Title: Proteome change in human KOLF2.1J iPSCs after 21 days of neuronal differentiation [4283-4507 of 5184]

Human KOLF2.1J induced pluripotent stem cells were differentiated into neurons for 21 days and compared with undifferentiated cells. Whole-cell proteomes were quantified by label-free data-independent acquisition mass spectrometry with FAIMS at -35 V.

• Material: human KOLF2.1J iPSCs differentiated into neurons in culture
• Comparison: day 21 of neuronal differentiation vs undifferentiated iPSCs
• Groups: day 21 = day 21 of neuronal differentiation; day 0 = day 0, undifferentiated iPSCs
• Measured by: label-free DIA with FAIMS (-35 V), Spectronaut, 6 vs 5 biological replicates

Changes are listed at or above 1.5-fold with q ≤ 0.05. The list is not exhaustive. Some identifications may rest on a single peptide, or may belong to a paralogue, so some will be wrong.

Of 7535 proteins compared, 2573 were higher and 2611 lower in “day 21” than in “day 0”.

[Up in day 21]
• WDSUB1, WD repeat, SAM and U-box domain-containing protein 1: 1.9×
• EEA1, Early endosome antigen 1: 1.9×
• TPP1, Tripeptidyl-peptidase 1: 1.9×
• EFR3B, Protein EFR3 homolog B: 1.9×
• RPP21: 1.9×
• ACOT8, Acyl-coenzyme A thioesterase 8: 1.9×
• CISD2, CDGSH iron-sulfur domain-containing protein 2: 1.9×
• NDUFA13, NADH dehydrogenase [ubiquinone] 1 alpha subcomplex subunit 13: 1.9×
• DVL1, Segment polarity protein dishevelled homolog DVL-1: 1.9×
• CTDNEP1, CTD nuclear envelope phosphatase 1: 1.9×
• CENPM, Centromere protein M: 1.9×
• HYAL2, Hyaluronidase-2: 1.9×
• SH3GLB2, Endophilin-B2: 1.9×
• GNS, N-acetylglucosamine-6-sulfatase: 1.9×
• NDFIP1, NEDD4 family-interacting protein 1: 1.9×
• VIPAS39, Spermatogenesis-defective protein 39 homolog: 1.9×
• PKDCC, Extracellular tyrosine-protein kinase PKDCC: 1.9×
• DIP2A, Disco-interacting protein 2 homolog A: 1.9×
• ASPHD2, Aspartate beta-hydroxylase domain-containing protein 2: 1.9×
• PCYT2, Ethanolamine-phosphate cytidylyltransferase: 1.9×
• NANS, N-acetylneuraminate-9-phosphate synthase: 1.9×
• CUL2, Cullin-2: 1.9×
• DOLPP1, Dolichyldiphosphatase 1: 1.9×
• LPCAT4, Lysophospholipid acyltransferase LPCAT4: 1.9×
• F8A1, 40-kDa huntingtin-associated protein: 1.9×
• AMOTL2, Angiomotin-like protein 2: 1.9×
• CTTNBP2, Cortactin-binding protein 2: 1.9×
• GLS, Glutaminase kidney isoform, mitochondrial: 1.9×
• ARF3/ARF1, ADP-ribosylation factor 3: 1.9×
• HTRA2, Serine protease HTRA2, mitochondrial: 1.9×
• SULT1A3/SULT1A4, Sulfotransferase 1A3: 1.9×
• NEDD8, Ubiquitin-like protein NEDD8: 1.9×
• EFR3A, Protein EFR3 homolog A: 1.9×
• NLN, Neurolysin, mitochondrial: 1.9×
• DSTN, Destrin: 1.9×
• MFN2, Mitofusin-2: 1.9×
• PRUNE2, Protein prune homolog 2: 1.9×
• PITRM1, Presequence protease, mitochondrial: 1.9×
• ATP7B, Copper-transporting ATPase 2: 1.9×
• RBCK1, RanBP-type and C3HC4-type zinc finger-containing protein 1: 1.9×
• CD55, Complement decay-accelerating factor: 1.9×
• MTDH, Protein LYRIC: 1.9×
• AUH, Methylglutaconyl-CoA hydratase, mitochondrial: 1.9×
• KATNA1, Katanin p60 ATPase-containing subunit A1: 1.9×
• KDM6A, Lysine-specific demethylase 6A: 1.9×
• DECR2, Peroxisomal 2,4-dienoyl-CoA reductase [(3E)-enoyl-CoA-producing]: 1.9×
• MYO10, Unconventional myosin-X: 1.9×
• PLCXD3, PI-PLC X domain-containing protein 3: 1.9×
• ZDHHC17, Palmitoyltransferase ZDHHC17: 1.9×
• STRADA, STE20-related kinase adapter protein alpha: 1.9×
• RICTOR, Rapamycin-insensitive companion of mTOR: 1.9×
• MKRN1, E3 ubiquitin-protein ligase makorin-1: 1.9×
• PDHA1, Pyruvate dehydrogenase E1 component subunit alpha, somatic form, mitochondrial: 1.9×
• AP2A1, AP-2 complex subunit alpha-1: 1.9×
• PCNX3, Pecanex-like protein 3: 1.9×
• GAMT, Guanidinoacetate N-methyltransferase: 1.9×
• TMED4, Transmembrane emp24 domain-containing protein 4: 1.9×
• NAA80, N-alpha-acetyltransferase 80: 1.9×
• RNF7, RING-box protein 2: 1.9×
• ADO, 2-aminoethanethiol dioxygenase: 1.9×
• RIT1, GTP-binding protein Rit1: 1.9×
• LCMT1, Leucine carboxyl methyltransferase 1: 1.9×
• AHCYL2, Adenosylhomocysteinase 3: 1.9×
• COQ6, Ubiquinone biosynthesis monooxygenase COQ6, mitochondrial: 1.9×
• COPS7B, COP9 signalosome complex subunit 7b: 1.9×
• WDTC1, WD and tetratricopeptide repeats protein 1: 1.9×
• PFDN6, Prefoldin subunit 6: 1.9×
• SNX25, Sorting nexin 25: 1.9×
• LZTS3, Leucine zipper putative tumor suppressor 3: 1.9×
• MBTPS2, Membrane-bound transcription factor site-2 protease: 1.9×
• GNAI2, Guanine nucleotide-binding protein G(i) subunit alpha-2: 1.9×
• PPT2, Lysosomal thioesterase PPT2: 1.9×
• TAF15, TATA-binding protein-associated factor 2N: 1.9×
• GGA1, ADP-ribosylation factor-binding protein GGA1: 1.9×
• VAC14, Protein VAC14 homolog: 1.9×
• STAM2, Signal transducing adapter molecule 2: 1.9×
• HSD17B10, 3-hydroxyacyl-CoA dehydrogenase type-2: 1.9×
• FNDC3A, Fibronectin type-III domain-containing protein 3A: 1.8×
• VPS33A, Vacuolar protein sorting-associated protein 33A: 1.8×
• TMEM160, Transmembrane protein 160: 1.8×
• DHX32, Putative pre-mRNA-splicing factor ATP-dependent RNA helicase DHX32: 1.8×
• CPPED1, Serine/threonine-protein phosphatase CPPED1: 1.8×
• SLK, STE20-like serine/threonine-protein kinase: 1.8×
• SLC39A10, Zinc transporter ZIP10: 1.8×
• NFE2L2, Nuclear factor erythroid 2-related factor 2: 1.8×
• SMYD3, Histone-lysine N-methyltransferase SMYD3: 1.8×
• AK5, Adenylate kinase isoenzyme 5: 1.8×
• GIT2, ARF GTPase-activating protein GIT2: 1.8×
• PLBD2, Putative phospholipase B-like 2: 1.8×
• CCDC51, Mitochondrial potassium channel: 1.8×
• PLXNB1, Plexin-B1: 1.8×
• ABRAXAS2, BRISC complex subunit Abraxas 2: 1.8×
• TOM1, Target of Myb1 membrane trafficking protein: 1.8×
• AP3D1, AP-3 complex subunit delta-1: 1.8×
• PNPLA8, Calcium-independent phospholipase A2-gamma: 1.8×
• YWHAH, 14-3-3 protein eta: 1.8×
• SEL1L, Protein sel-1 homolog 1: 1.8×
• UBE2M, NEDD8-conjugating enzyme Ubc12: 1.8×
• SLC43A2, Large neutral amino acids transporter small subunit 4: 1.8×
• PARP16, Protein mono-ADP-ribosyltransferase PARP16: 1.8×
• CDKN1B, Cyclin-dependent kinase inhibitor 1B: 1.8×
• MCCC1, Methylcrotonoyl-CoA carboxylase subunit alpha, mitochondrial: 1.8×
• PMM1, Phosphomannomutase 1: 1.8×
• PLPBP, Pyridoxal phosphate homeostasis protein: 1.8×
• ERCC4, DNA repair endonuclease XPF: 1.8×
• PCCA, Propionyl-CoA carboxylase alpha chain, mitochondrial: 1.8×
• MYO6, Unconventional myosin-VI: 1.8×
• EXOC7, Exocyst complex component 7: 1.8×
• LRRFIP2, Leucine-rich repeat flightless-interacting protein 2: 1.8×
• ESYT2, Extended synaptotagmin-2: 1.8×
• WDR41, WD repeat-containing protein 41: 1.8×
• SMAD1, Mothers against decapentaplegic homolog 1: 1.8×
• TMEM104, Transmembrane protein 104: 1.8×

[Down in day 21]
• PSRC1, Proline/serine-rich coiled-coil protein 1: 1.9×
• DHX15, ATP-dependent RNA helicase DHX15: 1.9×
• ASB6, Ankyrin repeat and SOCS box protein 6: 1.9×
• MPV17L2, Mpv17-like protein 2: 1.9×
• SFSWAP, Splicing factor, suppressor of white-apricot homolog: 1.8×
• TCEAL2, Transcription elongation factor A protein-like 2: 1.8×
• YTHDF1, YTH domain-containing family protein 1: 1.8×
• CRY1, Cryptochrome-1: 1.8×
• TMEM230, Transmembrane protein 230: 1.8×
• WASF2, Actin-binding protein WASF2: 1.8×
• HECTD1, E3 ubiquitin-protein ligase HECTD1: 1.8×
• ZMYM6, Zinc finger MYM-type protein 6: 1.8×
• CDK11B, Cyclin-dependent kinase 11B: 1.8×
• SMPD4, Sphingomyelin phosphodiesterase 4: 1.8×
• METTL13, eEF1A lysine and N-terminal methyltransferase: 1.8×
• TOP1, DNA topoisomerase 1: 1.8×
• RNF169, E3 ubiquitin-protein ligase RNF169: 1.8×
• TRIM9, E3 ubiquitin-protein ligase TRIM9: 1.8×
• MEN1, Menin: 1.8×
• ANAPC5, Anaphase-promoting complex subunit 5: 1.8×
• TSPYL5, Testis-specific Y-encoded-like protein 5: 1.8×
• KARS1, Lysine--tRNA ligase: 1.8×
• ZBED5, Zinc finger BED domain-containing protein 5: 1.8×
• ARIH2, E3 ubiquitin-protein ligase ARIH2: 1.8×
• MRPS9, Small ribosomal subunit protein uS9m: 1.8×
• ZNF384, Zinc finger protein 384: 1.8×
• PPIL4, Peptidyl-prolyl cis-trans isomerase-like 4: 1.8×
• MTMR12, Myotubularin-related protein 12: 1.8×
• UBAC1, Ubiquitin-associated domain-containing protein 1: 1.8×
• EFL1, Elongation factor-like GTPase 1: 1.8×
• CNOT10, CCR4-NOT transcription complex subunit 10: 1.8×
• VASH2, Tubulinyl-Tyr carboxypeptidase 2: 1.8×
• MDK, Midkine: 1.8×
• DHX38, Pre-mRNA-splicing factor ATP-dependent RNA helicase PRP16: 1.8×
• KIF14, Kinesin-like protein KIF14: 1.8×
• USP40, Ubiquitin carboxyl-terminal hydrolase 40: 1.8×
• CEBPE, CCAAT/enhancer-binding protein epsilon: 1.8×
• CHKA, Choline kinase alpha: 1.8×
• CIC, Protein capicua homolog: 1.8×
• CEP76, Centrosomal protein of 76 kDa: 1.8×
• DIS3, Exosome complex exonuclease RRP44: 1.8×
• CSDE1, Cold shock domain-containing protein E1: 1.8×
• HCFC1, Host cell factor 1: 1.8×
• THOC5, THO complex subunit 5: 1.8×
• TEFM, Transcription elongation factor, mitochondrial: 1.8×
• ZNF706, Zinc finger protein 706: 1.8×
• INO80, Chromatin-remodeling ATPase INO80: 1.8×
• MAGOH/MAGOHB, Protein mago nashi homolog: 1.8×
• DCPS, m7GpppX diphosphatase: 1.8×
• EEPD1, Endonuclease/exonuclease/phosphatase family domain-containing protein 1: 1.8×
• VWA8, von Willebrand factor A domain-containing protein 8: 1.8×
• FASN, Fatty acid synthase: 1.8×
• TTC21B, Tetratricopeptide repeat protein 21B: 1.8×
• FRG1, Protein FRG1: 1.8×
• ARHGEF18, Rho guanine nucleotide exchange factor 18: 1.8×
• CALR, Calreticulin: 1.8×
• SLTM, SAFB-like transcription modulator: 1.8×
• UPF2, Regulator of nonsense transcripts 2: 1.8×
• SLC18B1, MFS-type transporter SLC18B1: 1.8×
• TBL1X, F-box-like/WD repeat-containing protein TBL1X: 1.8×
• MANEA, Glycoprotein endo-alpha-1,2-mannosidase: 1.8×
• NUP188, Nucleoporin NUP188: 1.8×
• OFD1, Centriole and centriolar satellite protein OFD1: 1.8×
• CTNNBL1, Beta-catenin-like protein 1: 1.8×
• MRE11, Double-strand break repair protein MRE11: 1.8×
• RBM6, RNA-binding protein 6: 1.8×
• POLR2B, DNA-directed RNA polymerase II subunit RPB2: 1.8×
• PYCR2, Pyrroline-5-carboxylate reductase 2: 1.8×
• PTRH2, Peptidyl-tRNA hydrolase 2, mitochondrial: 1.8×
• PDIA4, Protein disulfide-isomerase A4: 1.8×
• GMDS, GDP-mannose 4,6 dehydratase: 1.8×
• MYH14, Myosin-14: 1.8×
• SLC6A8, Sodium- and chloride-dependent creatine transporter 1: 1.8×
• PRMT3, Protein arginine N-methyltransferase 3: 1.8×
• RPL36, Large ribosomal subunit protein eL36: 1.8×
• HPF1, Histone PARylation factor 1: 1.8×
• LRRC41, Leucine-rich repeat-containing protein 41: 1.8×
• POLR1D, DNA-directed RNA polymerases I and III subunit RPAC2: 1.8×
• SRSF5, Serine/arginine-rich splicing factor 5: 1.8×
• N4BP1, NEDD4-binding protein 1: 1.8×
• DECR1, 2,4-dienoyl-CoA reductase [(3E)-enoyl-CoA-producing], mitochondrial: 1.8×
• THOC3, THO complex subunit 3: 1.8×
• MRPL57, Large ribosomal subunit protein mL63: 1.8×
• VWA5A, von Willebrand factor A domain-containing protein 5A: 1.8×
• EED, Polycomb protein EED: 1.8×
• ZC3H13, Zinc finger CCCH domain-containing protein 13: 1.8×
• QARS1, Glutamine--tRNA ligase: 1.8×
• ORC5, Origin recognition complex subunit 5: 1.8×
• PYM1, Partner of Y14 and mago: 1.8×
• ALDH16A1, Aldehyde dehydrogenase family 16 member A1: 1.8×
• IFT172, Intraflagellar transport protein 172 homolog: 1.8×
• NPC2, NPC intracellular cholesterol transporter 2: 1.8×
• CELF1, CUGBP Elav-like family member 1: 1.8×
• ASCC1, Activating signal cointegrator 1 complex subunit 1: 1.8×
• LENG8, Leukocyte receptor cluster member 8: 1.8×
• NUDT5, ADP-sugar pyrophosphatase: 1.8×
• IRF2BP2, Interferon regulatory factor 2-binding protein 2: 1.8×
• SERPINE2, Glia-derived nexin: 1.8×
• LUC7L, Putative RNA-binding protein Luc7-like 1: 1.8×
• WDR70, WD repeat-containing protein 70: 1.8×
• RRAS2, Ras-related protein R-Ras2: 1.8×
• TPT1, Translationally-controlled tumor protein: 1.8×
• USF1, Upstream stimulatory factor 1: 1.8×
• UBXN7, UBX domain-containing protein 7: 1.8×
• PIK3R2, Phosphatidylinositol 3-kinase regulatory subunit beta: 1.8×
• RPL14, Large ribosomal subunit protein eL14: 1.8×
• PAN2, PAN2-PAN3 deadenylation complex catalytic subunit PAN2: 1.8×
• GPRC5B, G-protein coupled receptor family C group 5 member B: 1.8×
• CHSY1, Chondroitin sulfate synthase 1: 1.8×
• C1QBP, Complement component 1 Q subcomponent-binding protein, mitochondrial: 1.8×
• SLC35A2, UDP-galactose translocator: 1.8×
• H0YHG0, DnaJ homolog subfamily C member 14: 1.8×